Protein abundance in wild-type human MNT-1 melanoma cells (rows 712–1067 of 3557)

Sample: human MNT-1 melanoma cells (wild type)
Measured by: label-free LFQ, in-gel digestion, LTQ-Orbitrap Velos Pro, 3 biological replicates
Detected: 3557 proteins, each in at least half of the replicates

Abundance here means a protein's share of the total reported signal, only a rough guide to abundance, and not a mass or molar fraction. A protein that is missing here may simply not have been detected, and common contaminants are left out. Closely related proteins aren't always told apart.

Rank	Gene	Abundance (ppm)
712	GSS	270
713	AGPS	270
714	IKBIP	270
715	TMEM65	270
716	PRDX5	270
717	MICAL1	270
718	SUCLA2	270
719	PPME1	270
720	ADD1	270
721	BIRC6	270
722	PARK7	270
723	CORO7	270
724	RPL28	270
725	CPT1A	270
726	HK2	270
727	PRPF3	270
728	PSMB2	270
729	LYAR	270
730	PCNA	270
731	GAPVD1	260
732	NDUFV1	260
733	RPS11	260
734	PRMT5	260
735	RRM2	260
736	ADAR	260
737	FAM98B	260
738	HDAC1	260
739	GNAS	260
740	RNF213	260
741	PSMA6	260
742	SEC23IP	260
743	GNA13	260
744	SEC23A	260
745	SHTN1	260
746	ACAA1	260
747	SORT1	260
748	PLEC	260
749	DNPEP	260
750	PRXL2A	260
751	UBA3	260
752	API5	260
753	GLG1	260
754	GBA1	260
755	EIF4G2	260
756	NCKAP1	260
757	CTNND1	260
758	GSTK1	250
759	RAB5C	250
760	MYBBP1A	250
761	ARPC1B	250
762	ANKRD52	250
763	TMED9	250
764	RTTN	250
765	RPL36AL/RPL36A	250
766	MYO1D	250
767	PIP4K2C	250
768	RPL36	250
769	OGT	250
770	RTCB	250
771	SMS	250
772	ATXN10	250
773	NT5DC1	250
774	COPS3	250
775	SART3	250
776	CSDE1	250
777	ARCN1	250
778	RPL5	250
779	UNC45A	250
780	NUP155	250
781	DDX47	250
782	PPM1F	250
783	ERAP1	240
784	LRRC47	240
785	SUB1	240
786	DYNC1I2	240
787	APEX1	240
788	TBCD	240
789	ATXN2L	240
790	PSMA5	240
791	PURA	240
792	RAB14	240
793	NIBAN2	240
794	SCYL1	240
795	ARPC4	240
796	DPP3	240
797	FAM120A	240
798	NUP50	240
799	EIF2AK2	240
800	TGOLN2	240
801	MRPS31	240
802	DMD	240
803	RPS17	240
804	SEC63	240
805	ATP5PB	240
806	PSMA3	240
807	ME2	240
808	GSK3B	240
809	CCDC47	240
810	SYAP1	240
811	FKBP10	240
812	RPL35A	230
813	GPAT4	230
814	DIAPH1	230
815	PABPN1/BCL2L2	230
816	PSME3	230
817	PSMA2	230
818	NCAPD2	230
819	WDR12	230
820	SNRPD3	230
821	TRIP13	230
822	GNS	230
823	DYNC1LI1	230
824	DDRGK1	230
825	EMC1	230
826	SCCPDH	230
827	HNRNPUL1	230
828	PUF60	230
829	NSF	230
830	GNL2	230
831	FKBP8	230
832	FLNB	230
833	PIR	230
834	PSMB6	230
835	CCDC51	230
836	TMPO	230
837	NUP205	230
838	SUGP2	220
839	ACSL1	220
840	RPL32	220
841	SARS1	220
842	UBE2O	220
843	COX5A	220
844	PPP6R3	220
845	CHCHD3	220
846	ARFGAP1	220
847	EIF4A2	220
848	UFD1	220
849	CNOT1	220
850	ARAP1	220
851	ERC1	220
852	RAD50	220
853	HEBP1	220
854	AP2A1	220
855	PLCG1	220
856	EIF1	220
857	CUTA	220
858	SNU13	220
859	SMU1	220
860	DHX30	220
861	DHX15	220
862	ALDH18A1	220
863	SPAG9	220
864	RNPEP	220
865	ACAP2	220
866	MAT2B	220
867	PCYT1A/PCYT1B	220
868	STAU1	210
869	MYO1C	210
870	GFM1	210
871	WDFY1	210
872	BROX	210
873	NPLOC4	210
874	HMOX1	210
875	UFL1	210
876	UBXN1	210
877	PDE12	210
878	ANP32A	210
879	CEMIP2	210
880	PRPF6	210
881	ATP5F1D	210
882	FAM50A	210
883	EEF1A2	210
884	FXR1	210
885	SNX5	210
886	DDX18	210
887	EPS15	210
888	PFKL	210
889	RTF1	210
890	IDH3G	210
891	ATP5PD	210
892	P4HA1	210
893	PLCB3	210
894	CSNK2A1/CSNK2A3	210
895	SEC62	210
896	KPNA4	210
897	PTCD1	210
898	DYNLL1/DYNLL2	210
899	TRIP12	210
900	SUPT5H	210
901	PGM2	210
902	STAM	210
903	GORASP2	210
904	PACSIN2	210
905	GIPC1	210
906	MAPRE1	210
907	VPS4A	210
908	ENAH	210
909	USP10	200
910	CBX3	200
911	SMARCE1	200
912	SPART	200
913	AKR1B1	200
914	UPF1	200
915	TRAPPC12	200
916	DPP9	200
917	PRDX3	200
918	GLA	200
919	NCLN	200
920	P3H1	200
921	PSMB3	200
922	FAF1	200
923	EPS15L1	200
924	MTX2	200
925	SCAMP3	200
926	EPHA4	200
927	DERL1	200
928	DSTN	200
929	FDFT1	200
930	NUDT5	200
931	SMPD1	200
932	TPP2	200
933	RETREG3	200
934	LARP1	200
935	USP8	200
936	CYB5R3	200
937	CLPX	200
938	PCYT2	200
939	CDC42	200
940	HS1BP3	200
941	UBXN4	200
942	PPOX	190
943	FNTB	190
944	RABGGTA	190
945	MYG1	190
946	LARP4	190
947	KPNA6/KPNA5	190
948	PES1	190
949	PSMA4	190
950	SLC25A11	190
951	POLR1A	190
952	TBC1D9B	190
953	CRKL	190
954	IRGQ	190
955	VAC14	190
956	CAP2	190
957	SKIC3	190
958	ATP6V0A1	190
959	NAA25	190
960	SEPHS1	190
961	SAR1A	190
962	METAP2	190
963	XRN2	190
964	OGDH	190
965	LUC7L3	190
966	SURF4	190
967	TM9SF2	190
968	MPP2	190
969	HP1BP3	190
970	COPS2	190
971	MTPN	190
972	RDX	190
973	TCERG1	190
974	QARS1	190
975	TIAL1	190
976	MAVS	190
977	SRSF2/SRSF8	190
978	PPID	190
979	UBE2V1	180
980	HDAC2	180
981	SRSF3	180
982	SCYL2	180
983	DOCK7	180
984	MAP1S	180
985	CBR1	180
986	NUP210	180
987	PSME4	180
988	UAP1L1	180
989	SEC61B	180
990	DIS3	180
991	SUGT1	180
992	ATP5MG	180
993	SRP54	180
994	TUBG1/TUBG2	180
995	NUMA1	180
996	SNX1	180
997	SUPT6H	180
998	TMEM164	180
999	SLK	180
1000	DDX23	180
1001	STAT3	180
1002	H4C1	180
1003	ARF1/ARF3	180
1004	DDX56	180
1005	ARMCX3	180
1006	CYGB	180
1007	MAP2K2	180
1008	PEA15	180
1009	NCBP1	180
1010	EIF2A	180
1011	IDE	180
1012	UBE2D3/UBE2D2	180
1013	POLR2H	180
1014	SPTLC1	180
1015	XPO7	180
1016	PPT1	180
1017	SMARCA4	180
1018	GOLGA1	180
1019	GTF2F1	180
1020	UBE3C	180
1021	AAMP	180
1022	SLC25A24	180
1023	SNX4	180
1024	CAPZA1	180
1025	ESYT2	180
1026	PGM3	180
1027	EIF4E	180
1028	MYO5A	180
1029	SNRNP70	180
1030	DNAJC13	180
1031	CUL1	180
1032	PITRM1	180
1033	CTSZ	180
1034	TCAF1	180
1035	SMC3	170
1036	ARPC2	170
1037	TMEM43	170
1038	ETFB	170
1039	GMPPA	170
1040	NRDC	170
1041	ARPC5	170
1042	PLOD3	170
1043	MTA2	170
1044	PSMA1	170
1045	ACSL4	170
1046	ILVBL	170
1047	PRKAR2A	170
1048	IDH3B	170
1049	SLC1A4	170
1050	IPO8	170
1051	SEMA4C	170
1052	SCFD1	170
1053	MRPS22	170
1054	GLOD4	170
1055	STT3A	170
1056	SRP72	170
1057	TBCA	170
1058	ATAD3A	170
1059	GLO1	170
1060	USP7	170
1061	RAB32	170
1062	ARMC6	170
1063	LNPEP	170
1064	FAM91A1	170
1065	POLD3	170
1066	GOLGA2	170
1067	NELFB	170